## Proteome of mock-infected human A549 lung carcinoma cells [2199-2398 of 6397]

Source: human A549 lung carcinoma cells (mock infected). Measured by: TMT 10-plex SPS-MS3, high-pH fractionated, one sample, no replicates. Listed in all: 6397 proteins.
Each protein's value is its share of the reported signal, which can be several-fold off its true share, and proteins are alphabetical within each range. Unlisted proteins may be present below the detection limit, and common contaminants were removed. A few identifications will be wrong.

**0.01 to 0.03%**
Gene	Name
ACAT2	Acetyl-CoA acetyltransferase, cytosolic
ACOX1	Peroxisomal acyl-coenzyme A oxidase 1
ADD2	Beta-adducin
AIFM2	Ferroptosis suppressor protein 1
AKR7A2	Aflatoxin B1 aldehyde reductase member 2
ALDH4A1	Delta-1-pyrroline-5-carboxylate dehydrogenase, mitochondrial
ALKBH5	RNA demethylase ALKBH5
ANKRD17	Ankyrin repeat domain-containing protein 17
ANO6	Anoctamin-6
ARAF	Serine/threonine-protein kinase A-Raf
ARFGAP2	ADP-ribosylation factor GTPase-activating protein 2
ARFGAP3	ADP-ribosylation factor GTPase-activating protein 3
ARHGAP21	Rho GTPase-activating protein 21
ARID4B	AT-rich interactive domain-containing protein 4B
ARMC6	Armadillo repeat-containing protein 6
ARPC1B	Actin-related protein 2/3 complex subunit 1B
ATG9A	Autophagy-related protein 9A
AVEN	Cell death regulator Aven
BCAR1	Breast cancer anti-estrogen resistance protein 1
BRAT1	Integrator complex assembly factor BRAT1
BRD3	Bromodomain-containing protein 3
CASP8	Caspase-8
CCNT1	Cyclin-T1
CDC123	Translation initiation factor eIF2 assembly protein
CDC16	Cell division cycle protein 16 homolog
CERT1	Ceramide transfer protein
CFL2	Cofilin-2
CHMP1B	Charged multivesicular body protein 1b
CHMP5	Charged multivesicular body protein 5
CIRBP	Cold-inducible RNA-binding protein
CMTR1	Cap-specific mRNA (nucleoside-2'-O-)-methyltransferase 1
CNOT10	CCR4-NOT transcription complex subunit 10
COMMD9	COMM domain-containing protein 9
COX6C	Cytochrome c oxidase subunit 6C
COX7A2L	Cytochrome c oxidase subunit 7A2-like, mitochondrial
CP	Ceruloplasmin
CRIP1	Cysteine-rich protein 1
CRYBG3	Very large A-kinase anchor protein
CYC1	Cytochrome c1, heme protein, mitochondrial
CYP2S1	Cytochrome P450 2S1
DDB2	DNA damage-binding protein 2
DDX10	Probable ATP-dependent RNA helicase DDX10
DDX50	ATP-dependent RNA helicase DDX50
DNAAF10	Dynein axonemal assembly factor 10
DNAJC11	DnaJ homolog subfamily C member 11
DUS2	tRNA-dihydrouridine(20) synthase [NAD(P)+]-like
ELOB	Elongin-B
EPN1	Epsin-1
ERAP1	Endoplasmic reticulum aminopeptidase 1
ETFDH	Electron transfer flavoprotein-ubiquinone oxidoreductase, mitochondrial
FAM107B	Protein FAM107B
FAM98B	Protein FAM98B
FGD6	FYVE, RhoGEF and PH domain-containing protein 6
FKBP8	Peptidyl-prolyl cis-trans isomerase FKBP8
FMR1	Fragile X messenger ribonucleoprotein 1
FN3KRP	Ketosamine-3-kinase
FNBP4	Formin-binding protein 4
FNDC3B	Fibronectin type III domain-containing protein 3B
GALNT1	Polypeptide N-acetylgalactosaminyltransferase 1
GCFC2	Intron Large complex component GCFC2
GINS3	DNA replication complex GINS protein PSF3
GMDS	GDP-mannose 4,6 dehydratase
GNG12	Guanine nucleotide-binding protein G(I)/G(S)/G(O) subunit gamma-12
GOLM2	Protein GOLM2
GOPC	Golgi-associated PDZ and coiled-coil motif-containing protein
GPAT3	Glycerol-3-phosphate acyltransferase 3
GPRIN3	G protein-regulated inducer of neurite outgrowth 3
GTF2B	Transcription initiation factor IIB
HCCS	Holocytochrome c-type synthase
HEBP1	Heme-binding protein 1
HERC1	Probable E3 ubiquitin-protein ligase HERC1
HEXIM1	Protein HEXIM1
HRAS	GTPase HRas
HS1BP3	HCLS1-binding protein 3
HSPA12A	Heat shock 70 kDa protein 12A
IDI1	Isopentenyl-diphosphate Delta-isomerase 1
ILKAP	Integrin-linked kinase-associated serine/threonine phosphatase 2C
INTS13	Integrator complex subunit 13
IRF2BP2	Interferon regulatory factor 2-binding protein 2
IRGQ	Immunity-related GTPase family Q protein
LARP7	La-related protein 7
LEMD2	LEM domain-containing protein 2
LRP1	Prolow-density lipoprotein receptor-related protein 1
MADD	MAP kinase-activating death domain protein
MAN2A1	Alpha-mannosidase 2
MED14	Mediator of RNA polymerase II transcription subunit 14
METAP1	Methionine aminopeptidase 1
MLKL	Mixed lineage kinase domain-like protein
MLPH	Melanophilin
MRPL13	Large ribosomal subunit protein uL13m
MRPL24	Large ribosomal subunit protein uL24m
MSH3	DNA mismatch repair protein Msh3
MTMR6	Phosphatidylinositol-3,5-bisphosphate 3-phosphatase MTMR6
MYO15B	Unconventional myosin-XVB
NADK2	NAD kinase 2, mitochondrial
NAE1	NEDD8-activating enzyme E1 regulatory subunit
NBEAL2	Neurobeachin-like protein 2
NCK1	SH2/SH3 adapter protein NCK1
NCOA5	Nuclear receptor coactivator 5
NEDD4L	E3 ubiquitin-protein ligase NEDD4-like
NFXL1	NF-X1-type zinc finger protein NFXL1
NIP7	60S ribosome subunit biogenesis protein NIP7 homolog
NUDT9	ADP-ribose pyrophosphatase, mitochondrial
OCIAD2	OCIA domain-containing protein 2
OGFOD1	Prolyl 3-hydroxylase OGFOD1
ORC4	Origin recognition complex subunit 4
ORC5	Origin recognition complex subunit 5
PAIP1	Polyadenylate-binding protein-interacting protein 1
PDLIM7	PDZ and LIM domain protein 7
PELO	Protein pelota homolog
PGM3	Phosphoacetylglucosamine mutase
PGRMC2	Membrane-associated progesterone receptor component 2
PHAX	Phosphorylated adapter RNA export protein
PHKA1	Phosphorylase b kinase regulatory subunit alpha, skeletal muscle isoform
PI4KA	Phosphatidylinositol 4-kinase alpha
PIGK	GPI-anchor transamidase
PLOD3	Multifunctional procollagen lysine hydroxylase and glycosyltransferase LH3
PNPLA6	Patatin-like phospholipase domain-containing protein 6
POLR1B	DNA-directed RNA polymerase I subunit RPA2
PREPL	Prolyl endopeptidase-like
PSMF1	Proteasome inhibitor PI31 subunit
PTGS2	Prostaglandin G/H synthase 2
QDPR	Dihydropteridine reductase
RAB34	Ras-related protein Rab-34
RAD18	E3 ubiquitin-protein ligase RAD18
RALB	Ras-related protein Ral-B
RALBP1	RalA-binding protein 1
RAPH1	Ras-associated and pleckstrin homology domains-containing protein 1
RASAL2	Ras GTPase-activating protein nGAP
RBM22	Pre-mRNA-splicing factor RBM22
RCOR1	REST corepressor 1
RHOT1	Mitochondrial Rho GTPase 1
RNF214	RING finger protein 214
RP2	Protein XRP2
RPL7L1	Ribosomal protein uL30-like
SCCPDH	Saccharopine dehydrogenase-like oxidoreductase
SDAD1	Protein SDA1 homolog
SEPTIN11	Septin-11
SF3B4	Splicing factor 3B subunit 4
SNRPA	U1 small nuclear ribonucleoprotein A
SNX8	Sorting nexin-8
SPATA20	Spermatogenesis-associated protein 20
SPECC1L	Cytospin-A
SREK1	Splicing regulatory glutamine/lysine-rich protein 1
SRSF2	Serine/arginine-rich splicing factor 2
STK10	Serine/threonine-protein kinase 10
SUDS3	Sin3 histone deacetylase corepressor complex component SDS3
SUZ12	Polycomb protein SUZ12
SYNPO	Synaptopodin
TARS2	Threonine--tRNA ligase, mitochondrial
TBC1D10B	TBC1 domain family member 10B
TBC1D24	TBC1 domain family member 24
TBK1	Serine/threonine-protein kinase TBK1
TCEAL4	Transcription elongation factor A protein-like 4
TCF25	Ribosome quality control complex subunit TCF25
TERF2IP	Telomeric repeat-binding factor 2-interacting protein 1
TESC	Calcineurin B homologous protein 3
TFIP11	Tuftelin-interacting protein 11
THOC3	THO complex subunit 3
TIMM13	Mitochondrial import inner membrane translocase subunit Tim13
TIMMDC1	Complex I assembly factor TIMMDC1, mitochondrial
TIPRL	TIP41-like protein
TMEM245	Transmembrane protein 245
TNPO2	Transportin-2
TOR4A	Torsin-4A
TRIM26	Tripartite motif-containing protein 26
TXNDC12	Thioredoxin domain-containing protein 12
UBAP1	Ubiquitin-associated protein 1
UBE2K	Ubiquitin-conjugating enzyme E2 K
UBE3C	Ubiquitin-protein ligase E3C
UBFD1	Ubiquitin domain-containing protein UBFD1
UBR7	Putative E3 ubiquitin-protein ligase UBR7
URB1	Nucleolar pre-ribosomal-associated protein 1
USP19	Ubiquitin carboxyl-terminal hydrolase 19
UTP18	U3 small nucleolar RNA-associated protein 18 homolog
UTP6	U3 small nucleolar RNA-associated protein 6 homolog
VPS37A	Vacuolar protein sorting-associated protein 37A
WAPL	Wings apart-like protein homolog
XPC	DNA repair protein complementing XP-C cells
XRCC1	DNA repair protein XRCC1
XRCC4	DNA repair protein XRCC4
YY1	Transcriptional repressor protein YY1
ZC2HC1A	Zinc finger C2HC domain-containing protein 1A
ZNG1B	Zinc-regulated GTPase metalloprotein activator 1B

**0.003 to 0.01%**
Symbol	Name
ABHD12	Lysophosphatidylserine lipase ABHD12
C2CD5	C2 domain-containing protein 5
CARM1	Histone-arginine methyltransferase CARM1
DFFA	DNA fragmentation factor subunit alpha
FAHD2A	Oxaloacetate tautomerase FAHD2A, mitochondrial
FIP1L1	Pre-mRNA 3'-end-processing factor FIP1
FNBP1	Formin-binding protein 1
FOXK1	Forkhead box protein K1
PEX19	Peroxisomal biogenesis factor 19
PFDN1	Prefoldin subunit 1
POFUT1	GDP-fucose protein O-fucosyltransferase 1
PQBP1	Polyglutamine-binding protein 1
PRXL2A	Peroxiredoxin-like 2A
SYNM	Synemin
TOR1AIP2	Torsin-1A-interacting protein 2
UBE2T	Ubiquitin-conjugating enzyme E2 T